# Homo sapiens Diacylglycerol O-acyltransferase 1 (DGAT1)

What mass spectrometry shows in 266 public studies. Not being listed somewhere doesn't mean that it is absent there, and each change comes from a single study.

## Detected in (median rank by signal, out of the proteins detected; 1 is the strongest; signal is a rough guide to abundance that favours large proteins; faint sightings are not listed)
  jejunal enterocytes  rank 270 of 6200 (1 study)
  pancreatic stroma  rank 310 of 5300 (1 study)
  jejunal mucosa  rank 420 of 6400 (1 study)
  soleus muscle  rank 410 of 5800 (1 study)
  exocrine pancreas parenchyma  rank 500 of 5900 (1 study)
  intestinal organoid monolayers (Homo sapiens with microbial community)  rank 700 of 6300 (1 study)
  duodenum  rank 420 of 1300 (2 studies, 340 to 510)
  ileum  rank 800 of 3500 (1 study)
  feces  rank 340 of 610 (1 study)
  induced hepatocytes  rank 1100 of 5900 (1 study)
  adipocytes  rank 1200 of 3700 (2 studies, 660 to 1700)
  jejunal enteroids  rank 1600 of 6700 (1 study)
  ileal surface epithelium  rank 660 of 1100 (1 study)
  PC-3 and PC-3M cells  rank 1100 of 2600 (1 study)
  2-cell embryo  rank 1700 of 6100 (1 study)
  adrenal medulla  rank 1100 of 2400 (1 study)
  EBC-1 cells  rank 2000 of 7100 (1 study)
  SW1463 cells  rank 2300 of 8600 (1 study)
  bile duct  rank 1700 of 4600 (1 study)
  intestine  rank 1200 of 2200 (1 study)
  hepatocytes  rank 1500 of 3500 (7 studies, 900 to 2300)
  hepatic stellate cells  rank 2100 of 6400 (1 study)
  HepG2 cells  rank 2300 of 7200 (15 studies, middle half 1700 to 3100)
  OE33 cells  rank 2000 of 5500 (1 study)
  differentiated neural progenitor cells  rank 2100 of 5900 (1 study)
  granulosa cells  rank 1900 of 4600 (3 studies, 1400 to 3200)
  liver sinusoidal endothelial cells  rank 2300 of 6800 (1 study)
  head and neck squamous cell carcinoma tumor  rank 2700 of 9200 (1 study)
  microglia  rank 2400 of 7200 (1 study)
  germinal vesicle oocytes  rank 2200 of 6000 (1 study)
  liver  rank 2000 of 4900 (13 studies, middle half 1600 to 3100)
  patient-derived tumoroids  rank 2300 of 6600 (1 study)
  pancreatic duct-like organoids  rank 1900 of 4200 (1 study)
  mammary xenograft tumor (Homo sapiens with Mus musculus)  rank 2700 of 8100 (1 study)
  ERα-CALUX cells  rank 2000 of 4700 (1 study)
  HepAD38 cells  rank 2000 of 4400 (1 study)
  pancreatic β-like cell spheroids  rank 1500 of 2400 (1 study)
  Huh7 cells (Homo sapiens with Severe acute respiratory syndrome coronavirus 2)  rank 2600 of 7600 (1 study)
  NUGC-4 cells  rank 1500 of 2300 (1 study)
  cultured adipocytes  rank 2400 of 6000 (1 study)
  enteroids  rank 2500 of 6300 (1 study)
  LS174T cells  rank 2500 of 6000 (1 study)
  hepatocyte spheroids  rank 1900 of 3200 (3 studies, 1800 to 2200)
  HepaRG cells  rank 1600 of 2400 (1 study)
  colon mucosa  rank 2300 of 4900 (1 study)
  neutrophils  rank 2400 of 5000 (1 study)
  subcutaneous adipose tissue  rank 2300 of 4800 (2 studies, 1600 to 3100)
  liver metastasis  rank 2800 of 7000 (1 study)
  brown adipocytes  rank 1900 of 3100 (1 study)
  monocyte-derived mature dendritic cells (Homo sapiens with Human alphaherpesvirus 2)  rank 2100 of 3800 (1 study)
  cultured cancer cells  rank 3200 of 8300 (1 study)
  PC-3 cells  rank 2900 of 6900 (7 studies, 830 to 5800)
  colon  rank 2300 of 4400 (3 studies, 2200 to 4600)
  Huh7 cells (Homo sapiens with MERS coronavirus)  rank 2900 of 6900 (1 study)
  adrenal gland  rank 3000 of 6900 (2 studies, 2200 to 3800)
  bladder cancer cell lines  rank 2500 of 4900 (1 study)
  OE19 cells  rank 2100 of 3200 (1 study)
  LGG275 astrocytoma cells  rank 2700 of 5300 (1 study)
  ME-1 cells  rank 2800 of 5800 (1 study)
  TT cells  rank 3400 of 8100 (1 study)
  iPSC-derived cortical neurons  rank 2600 of 4600 (1 study)
  Caco-2 cells  rank 2600 of 4500 (5 studies, 670 to 3600)
  THP-1 cells  rank 2500 of 4200 (4 studies, 1000 to 3400)
  Hs 578T cells  rank 2900 of 5800 (1 study)
  THP-1 cells (Homo sapiens with Mycobacterium marinum)  rank 2100 of 3100 (1 study)
  lung tumor  rank 3100 of 6600 (3 studies, 2500 to 4700)
  iPSC-derived cardiomyocytes  rank 3600 of 8800 (2 studies)
  U2OS cells  rank 3100 of 6600 (7 studies, 2600 to 5300)
  glioblastoma primary cells  rank 2200 of 3200 (1 study)
  Calu-3 cells (Homo sapiens with Severe acute respiratory syndrome coronavirus 2)  rank 3400 of 7400 (3 studies, 2500 to 4500)
  thoracic aorta  rank 3300 of 6800 (1 study)
  MCF10A cells  rank 3500 of 7800 (2 studies, 3000 to 4000)
  macrophages  rank 2500 of 3900 (1 study)
  LNCaP cells  rank 2900 of 5100 (2 studies, 1800 to 3900)
  primary hepatocytes  rank 2900 of 5400 (2 studies, 2500 to 3400)
  RKO cells  rank 3300 of 6500 (4 studies, 2400 to 4800)
  prostate cancer organoids  rank 3400 of 7100 (1 study)
  myocardium  rank 3200 of 6000 (1 study)
  KG-1 cells  rank 3200 of 6000 (1 study)
  iPSC-derived endothelial cells  rank 3400 of 6700 (1 study)
  LPS141 cells  rank 3400 of 6600 (1 study)
  colorectal tumor  rank 3500 of 7000 (2 studies, 2600 to 4400)
  CD4+ T cells  rank 3700 of 7700 (1 study)
  LS180 cells  rank 4400 of 11000 (1 study)
  right atrial appendage  rank 2700 of 3900 (1 study)
  blood neutrophils  rank 2700 of 4200 (4 studies, 1600 to 3100)
  SaOS-2 cells  rank 3600 of 7000 (1 study)
  MRC-5 cells  rank 3300 of 5900 (1 study)
  kidney organoids  rank 2800 of 4200 (1 study)
  293T cells  rank 3800 of 7600 (1 study)
  K029A cells  rank 3500 of 6300 (1 study)
  293T cells (Homo sapiens with Severe acute respiratory syndrome coronavirus 2)  rank 3800 of 7600 (1 study)
  cerebral organoids  rank 3700 of 7200 (2 studies, 2800 to 4700)
  U937 cells  rank 3100 of 4900 (1 study)
  monocyte-derived macrophages  rank 3300 of 5700 (5 studies, 1800 to 3800)
  THP-1 macrophages  rank 3300 of 5500 (5 studies, 1900 to 3900)
  SKM-1 cells  rank 3500 of 6000 (1 study)
  MRC-5 cells (Homo sapiens with Simian adenovirus Y25 with Severe acute respiratory syndrome coronavirus 2)  rank 3400 of 5900 (1 study)
  HCCLM3 cells  rank 3400 of 5800 (1 study)
  HL-60 cells  rank 3400 of 5700 (1 study)
  AsPC-1 cells  rank 3700 of 6700 (1 study)
  MCF7 cells  rank 4000 of 7900 (4 studies, 2600 to 4500)
  A2780 cells  rank 3200 of 4900 (1 study)
  HT-29 cells  rank 4200 of 8300 (4 studies, 1300 to 4700)
  DLD-1 cells  rank 4300 of 8900 (3 studies, 2700 to 5400)
  GP2d cells  rank 3600 of 6200 (1 study)
  Calu-3 cells  rank 4000 of 7400 (2 studies, 3300 to 4600)
  A431 cells  rank 4100 of 8000 (2 studies, 3700 to 4600)
  MEG-01 cells  rank 4000 of 7300 (2 studies, 2800 to 5100)
  KURAMOCHI cells  rank 3300 of 5100 (1 study)
  Huh7 cells  rank 4100 of 7900 (6 studies, 2500 to 5500)
  OVSAHO cells  rank 3300 of 5000 (1 study)
  K562 cells  rank 4100 of 7700 (5 studies, 2300 to 4800)
  bronchial epithelial cells (Homo sapiens with Severe acute respiratory syndrome coronavirus 2)  rank 3400 of 5400 (1 study)
  bronchial epithelial cells (Homo sapiens with Severe acute respiratory syndrome-related coronavirus)  rank 3500 of 5400 (1 study)
  Kasumi-1 cells  rank 3700 of 5900 (1 study)
  colorectal adenoma  rank 3400 of 5200 (2 studies, 3300 to 3600)
  N/TERT-1 keratinocytes  rank 4000 of 6900 (1 study)
  dentate gyrus  rank 3400 of 4900 (1 study)
  bronchial epithelial cells  rank 3600 of 5500 (1 study)
  UT-7 cells  rank 3700 of 5900 (1 study)
  MV4-11 cells  rank 4200 of 7400 (3 studies, 4000 to 4700)
  gastric cancer cell lines  rank 4200 of 7500 (1 study)
  MDA-MB-231 cells  rank 4700 of 9300 (4 studies, 3900 to 5700)
  SIG-M5 cells  rank 3800 of 5800 (1 study)
  MCF7 and T47D cells  rank 4300 of 7400 (1 study)
  Caco-2 cells (Homo sapiens with Severe acute respiratory syndrome coronavirus 2)  rank 3600 of 5200 (3 studies, 2800 to 3600)
  colorectal cancer organoids  rank 4000 of 6300 (2 studies, 3900 to 4100)
  cortical organoids  rank 3900 of 6100 (1 study)
  OCI-AML5 cells  rank 3900 of 5900 (1 study)
  Huh7 cells (Homo sapiens with SARS coronavirus)  rank 4000 of 6500 (1 study)
  lentoid bodies  rank 4700 of 8700 (1 study)
  liver spheroids  rank 3900 of 5900 (1 study)
  peripheral blood mononuclear cells  rank 3900 of 5900 (1 study)
  GAMG cells  rank 4300 of 7000 (2 studies, 4200 to 4400)
  leukemic stem/progenitor cells  rank 4600 of 7800 (1 study)
  HCT116 cells  rank 4200 of 6700 (6 studies, 2500 to 6800)
  MOLM-13 cells  rank 4500 of 7600 (2 studies, 3600 to 5400)
  HT-1080 cells  rank 4700 of 8200 (1 study)
  dermal fibroblasts  rank 4000 of 5800 (2 studies, 3900 to 4000)
  pancreatic tumor  rank 4500 of 7600 (1 study)
  iPSC-derived neurons  rank 4800 of 8100 (3 studies, 4500 to 4900)
  PLB-985 cells  rank 4100 of 5900 (1 study)
  A549 cells  rank 4600 of 7200 (7 studies, 3400 to 4800)
  HaCaT cells  rank 5000 of 8400 (1 study)
  induced pluripotent stem cells  rank 4800 of 7700 (2 studies, 4200 to 5300)
  dermal microvascular endothelial cells  rank 4400 of 6500 (1 study)
  Jurkat cells  rank 4800 of 7700 (2 studies, 3900 to 5700)
  A549 cells (Homo sapiens with Simian adenovirus Y25 with Severe acute respiratory syndrome coronavirus 2)  rank 4400 of 6400 (1 study)
  HEK293T cells  rank 5000 of 8000 (2 studies, 3800 to 6200)
  HUVEC  rank 5000 of 7700 (2 studies, 4100 to 5900)
  glioma stem cells  rank 4800 of 7000 (1 study)
  placenta barrier model  rank 4800 of 7000 (1 study)
  NB1 cells  rank 5200 of 8300 (2 studies, 4400 to 6000)
  endothelial colony forming cells  rank 5200 of 8300 (1 study)
  LS1034 cells  rank 5100 of 7900 (1 study)
  cultured breast cell line  rank 4800 of 6900 (1 study)
  mobilized peripheral blood CD34+ cells  rank 5300 of 8300 (1 study)
  HEK293 cells  rank 5000 of 7600 (6 studies, 3300 to 6100)
  SU.86.86 cells  rank 5200 of 7900 (1 study)
  SK-MEL-28 cells  rank 6100 of 11000 (1 study)
  colon organoids  rank 5100 of 7400 (1 study)
  SK-MEL-2 cells  rank 5300 of 8000 (1 study)
  embryonic stem cells  rank 5000 of 7200 (1 study)
  1BR3-hTERT cells  rank 5200 of 7400 (1 study)
  ARPE-19 cells  rank 5500 of 8300 (1 study)
  SNU-C5 cells (Homo sapiens with Escherichia coli)  rank 5700 of 9100 (1 study)
  ovarian tumor  rank 5500 of 8100 (2 studies, 4900 to 6100)
  SNU-C5 cells  rank 5500 of 8000 (1 study)
  lung  rank 6100 of 9800 (2 studies, 5700 to 6600)
  Merkel cell carcinoma xenograft tumor (Homo sapiens with Mus musculus)  rank 6600 of 11000 (1 study)
  PSN1 cells  rank 6100 of 8900 (1 study)
  D283 Med cells  rank 6400 of 9600 (1 study)
  SH-SY5Y cells  rank 6400 of 9400 (3 studies, 2200 to 6600)
  MDA-MB-468 cells  rank 7100 of 11000 (1 study)

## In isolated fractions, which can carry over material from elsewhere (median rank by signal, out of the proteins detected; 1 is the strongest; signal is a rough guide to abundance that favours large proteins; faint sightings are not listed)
  THP-1 macrophages, lipid droplets  rank 55 of 1600 (1 study)
  Caco-2 cells, membranes  rank 420 of 2600 (1 study)
  adipocytes, mitochondria  rank 540 of 2000 (1 study)
  liver, microsomes  rank 1100 of 3800 (1 study)
  U2OS cells, mitochondria-enriched membranes  rank 1100 of 3900 (1 study)
  NBL-S cells, plasma membrane  rank 1400 of 4800 (1 study)
  A549 cells, late endosomes (Homo sapiens with Influenza A virus)  rank 2000 of 7200 (1 study)

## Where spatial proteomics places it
  endoplasmic reticulum  MRC-5 cells, liver, HEK293 cells, SGBS adipocytes, iNeurons, A549 cells

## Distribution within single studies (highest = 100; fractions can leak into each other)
  HCC1569 cells 100, HCC1937 cells 75, SK-BR-3 cells 72, BT-549 cells 68, down to LCC2 cells 39
  HCC1419 cells 100, MDA-MB-157 cells 66, HCC1143 cells 54, MCF7 cells 45, down to HCC38 cells 33
  hepatocytes 100, hepatic stellate cells 15, Kupffer cells 15, liver sinusoidal endothelial cells 14
  ME-1 cells 100, KG-1 cells 77, SKM-1 cells 68, HL-60 cells 64, down to SET-2 cells 12
  SUP-B15 cells 100, COG-LL-355h cells 84, COG-LL-394h cells 83, TMD5 cells 79, down to MOLT-16 cells 39
  TT cells 100, SU.86.86 cells 28, COR-L24 cells 14, KYSE-270 cells 13
  Caco-2 cells membranes 100, SK-BR-3 cells membranes 18, PNT2 cells membranes 17
  adipocytes 100, stromal vascular fraction 31, white adipose tissue 25
  fractions of HEK293T cells: REEP5-positive ER membrane vesicles 100, whole 48, microsomes 43
  fractions of MDA-MB-231 cells: large extracellular vesicles 100, motile vesicles 75, blebbisomes 38, small extracellular vesicles 5

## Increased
  human 22Rv1 prostate cancer cells vs human RWPE-1 benign prostate epithelial cells; 22Rv1 prostate cancer cells vs benign RWPE-1 cells, both in MEM: 1.7-fold (n=3)
  human A673 Ewing sarcoma cells; 3D culture vs 2D adherent culture, control shGFP cells: 1.4-fold (n=3)
  human bone marrow-derived mesenchymal stromal cells expanded in culture; adipogenic differentiation (14 days) vs undifferentiated: 3.5-fold (n=5)
  10-week cortical organoids differentiated from human induced pluripotent stem cells vs human induced pluripotent stem cells (UCLiOO017-A-1 line); cortical organoids (IDMA medium) vs undifferentiated iPSCs: 3-fold (n=3)
  10-week cortical organoids differentiated from human induced pluripotent stem cells vs human induced pluripotent stem cells (UCLiOO017-A-1 line); cortical organoids (BrainPhys medium) vs undifferentiated iPSCs: 4.8-fold (n=3)
  adipocytes differentiated in culture from stromal vascular fraction cells of human subcutaneous adipose tissue; rosiglitazone vs solvent control: 6-fold (n=7)
  patient-derived GNS166 glioma stem cells cultured as adherent neural stem cell cultures; 5 µM FRB44 vs untreated: 1.6-fold (n=4)
  patient-derived GNS166 glioma stem cells cultured as adherent neural stem cell cultures; 5 µM FRB56 vs untreated: 1.6-fold (n=4)
  human HCC827 lung adenocarcinoma cells; gefitinib-resistant HCC827/GR vs parental HCC827: 1.8-fold (n=3)
  human HEK293T cells; TIMMDC1 knockout vs wild type: 1.6-fold (n=3)
  human HT29 colorectal cancer cells; PHD2 and GSTP1 double knockout vs control: 1.5-fold (n=3)
  proliferative early-passage human IMR90 lung fibroblasts; Inflachromene (5 days) vs untreated: 2.3-fold (n=3)
  induced hepatocytes differentiated from human iPSCs in culture vs human induced pluripotent stem cells; induced hepatocytes vs iPSCs, both control: quantified only in iHep control (n=5)
  H9 human embryonic stem cells differentiating into induced neurons by NGN2 induction; day 2 vs day 0 of neuronal differentiation: 1.5-fold (n=2)
  H9 human embryonic stem cells differentiating into induced neurons by NGN2 induction; day 4 vs day 0 of neuronal differentiation: 1.3-fold (n=2)
  H9 human embryonic stem cells differentiating into induced neurons by NGN2 induction; day 6 vs day 0 of neuronal differentiation: 1.5-fold (n=2)
  H9 human embryonic stem cells differentiating into induced neurons by NGN2 induction; day 10 vs day 0 of neuronal differentiation: 1.4-fold (n=2)
  H9 human embryonic stem cells differentiating into induced neurons by NGN2 induction; day 12 vs day 0 of neuronal differentiation: 1.6-fold (n=2)
  human induced pluripotent stem cells differentiated into keratinocytes in culture; day 17 of differentiation vs day 0: 1.7-fold (n=5)
  human KOLF2.1J iPSCs differentiated into neurons in culture; day 7 of neuronal differentiation vs undifferentiated iPSCs: 2.8-fold (n=5)
  human KOLF2.1J iPSCs differentiated into neurons in culture; day 10 of neuronal differentiation vs undifferentiated iPSCs: 1.8-fold (n=5)
  human KOLF2.1J iPSCs differentiated into neurons in culture; day 14 of neuronal differentiation vs undifferentiated iPSCs: 1.6-fold (n=5)
  human KOLF2.1J iPSCs differentiated into neurons in culture; day 21 of neuronal differentiation vs undifferentiated iPSCs: 2.1-fold (n=5)
  human KOLF2.1J iPSCs differentiated into neurons in culture; day 28 of neuronal differentiation vs undifferentiated iPSCs: 2.4-fold (n=5)
  human Ff-I01 iPSCs differentiated into hepatocyte-like cells in 2D culture; day 4 of differentiation vs day 0 iPSCs: 2.2-fold (n=2)
  human Ff-I01 iPSCs differentiated into hepatocyte-like cells in 2D culture; day 11 of differentiation vs day 0 iPSCs: 5.7-fold (n=3)
  human Ff-I01 iPSCs differentiated into hepatocyte-like cells in 2D culture; day 13 of differentiation vs day 0 iPSCs: 19-fold (n=3)
  human Ff-I01 iPSCs differentiated into hepatocyte-like cells in 2D culture; day 17 of differentiation vs day 0 iPSCs: 63-fold (n=2)
  human Ff-I01 iPSCs differentiated into hepatocyte-like cells in 2D culture; day 21 of differentiation vs day 0 iPSCs: 74-fold (n=3)
  human jejunal enteroids derived from adult stem cells; basal-out suspension culture vs Matrigel culture, both in differentiation medium for 6 days: 3.5-fold (n=4)
  human jejunal enteroids derived from adult stem cells; apical-out suspension culture vs Matrigel culture, both in differentiation medium for 6 days: 4-fold (n=4)
  immortalized human KM155C25 skeletal muscle satellite cells; differentiation day 1 (24 h) vs proliferating myoblasts (day -1): 1.3-fold (n=3)
  immortalized human KM155C25 skeletal muscle satellite cells; differentiation day 2 (48 h) vs proliferating myoblasts (day -1): 1.6-fold (n=3)
  immortalized human KM155C25 skeletal muscle satellite cells; differentiation day 3 (72 h) vs proliferating myoblasts (day -1): 2.4-fold (n=3)
  immortalized human KM155C25 skeletal muscle satellite cells; differentiation day 4 (96 h) vs proliferating myoblasts (day -1): 3.3-fold (n=3)
  human LUHMES cells differentiated towards neurons in culture; day 15 of differentiation vs day 0, wild type: 3.4-fold (n=3)
  surface proteins of human monocyte-derived macrophages differentiated in culture from CD14+ blood monocytes; interferon gamma (M1 polarisation) vs M-CSF-only control: 1.6-fold (n=2)
  human PaTu-8902 pancreatic cancer cells; 5 uM brequinar (24 h) vs DMSO: 1.5-fold (n=3)
  human PaTu-8902 pancreatic cancer cells; 500 nM brequinar (7 days) vs DMSO: 1.5-fold (n=3)
  human PaTu-8902 pancreatic cancer cells; 5 uM brequinar (7 days) vs DMSO: 1.4-fold (n=3)
  human PaTu-8988T pancreatic cancer cells; 5 uM brequinar (24 h) vs DMSO: 2.2-fold (n=3)
  human PC3 prostate cancer cells vs human RWPE-1 benign prostate epithelial cells; PC3 prostate cancer cells vs benign RWPE-1 cells, both in MEM: 3.5-fold (n=3)
  PMA-differentiated human THP-1 macrophages vs human THP-1 cells; PMA-differentiated M0 macrophages vs undifferentiated THP-1 monocytes: 2.3-fold (n=3)
  human WI-38 fibroblast cells; aging vs control: 1.6-fold

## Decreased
  ileal biopsies from patients with Crohn's disease; ulcer edge vs paired non-involved tissue: 1.7-fold (n=8)
  liver tissue from patients with hepatocellular carcinoma; hepatocellular carcinoma tumor vs adjacent non-tumor tissue: 1.7-fold (n=124)
  human induced pluripotent stem cell-derived retinal pigment epithelium monolayers; 12 h after enzymatic dissociation vs undissociated monolayer: 1.4-fold (n=3)
  human induced pluripotent stem cell-derived retinal pigment epithelium monolayers; 48 h after enzymatic dissociation vs undissociated monolayer: 1.4-fold (n=3)
  in vitro differentiated human SGBS adipocytes; 10 µM TBBPA vs DMSO (8 days): 1.7-fold (n=4)
  in vitro differentiated human SGBS adipocytes; 10 µM TCBPA vs DMSO (8 days): 1.5-fold (n=4)
  human VCaP prostate cancer cells after 2 days in hormone-deprived medium; 1 nM R1881 for 14 h vs DMSO: 1.6-fold (n=3)
  tissue-engineered human veins; reconditioning with whole blood vs decellularized: 1.3-fold (n=15)

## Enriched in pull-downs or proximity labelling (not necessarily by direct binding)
  streptavidin pull-downs of BioID-labelled proteins from human Flp-In T-REx 293 cells; RPAP3 BioID vs EGFP BioID, with FBS: quantified only in RPAP3 FBS (n=3)
  anti-GFP BiCAP pull-downs from human HEK293T cells co-expressing V1 and V2 constructs; FAM134B BiCAP pull-down vs control vector pull-down: quantified only in FAM134B (n=3)
  anti-GFP BiCAP pull-downs from human HEK293T cells co-expressing V1 and V2 constructs; FAM134B BiCAP pull-down vs control vector pull-down, both with Torin 1: quantified only in FAM134B Torin (n=3)
  streptavidin pull-downs of biotinylated proteins from human HEK293 T-REx cells expressing miniTurboID-V5; PRICKLE2 miniTurboID vs miniTurboID alone: 4.7-fold (n=5)
  streptavidin pull-downs of biotinylated proteins from human HEK293 T-REx cells expressing miniTurboID-V5; PRICKLE3 miniTurboID vs miniTurboID alone: 4.6-fold (n=5)
  streptavidin pull-downs from human U2OS Flp-In T-REx cells expressing TurboID fusions, induced with tetracycline for 24 h; TurboID-TAp53β pull-down vs TurboID alone: quantified only in TAp53β (n=3)
  streptavidin pull-downs from human U2OS Flp-In T-REx cells expressing TurboID fusions, induced with tetracycline for 24 h; TurboID-Δ133p53α pull-down vs TurboID alone: quantified only in Δ133p53α (n=3)

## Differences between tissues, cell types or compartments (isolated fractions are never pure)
  Homo sapiens A549 cells; late vs early endosomes, infected without amphotericin B: 1.9-fold higher (n=3)
  Homo sapiens; primary adipocytes vs stromal vascular fraction: 2.7-fold higher (n=7)
  Homo sapiens CD4+ T cells; membrane/organelle fraction vs cytosol, resting cells: 4-fold higher (n=3)
  cortical brain tissue of healthy adult humans; isolated cerebral vessels vs bulk cortical tissue: 5.7-fold higher (n=4)
  Homo sapiens; hepatic stellate cells vs hepatocytes: 6.1-fold lower (n=3)
  Homo sapiens; HepG2 cells vs PH5CH hepatocytes: 9.2-fold higher (n=3)
  Homo sapiens; liver sinusoidal endothelial cells vs hepatocytes: 7.2-fold lower (n=3)
  extracellular vesicles from human MDA-MB-231 breast cancer cells; MoVes vs small EVs: 16-fold higher (n=3)

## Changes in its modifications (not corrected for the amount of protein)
  S14 phosphorylation (O75907): human cardiac myocytes (HCM) in culture; 10% serum (10 min) vs untreated: 2.7-fold higher (n=4)
  S18 phosphorylation (O75907): differentiated human SGBS adipocytes at day 12; 2 µM rosiglitazone vs solvent control: 2.7-fold higher (n=4)
  T12 phosphorylation (O75907): differentiated human SGBS adipocytes at day 12; 2 µM rosiglitazone vs solvent control: quantified only in rosiglitazone (n=4)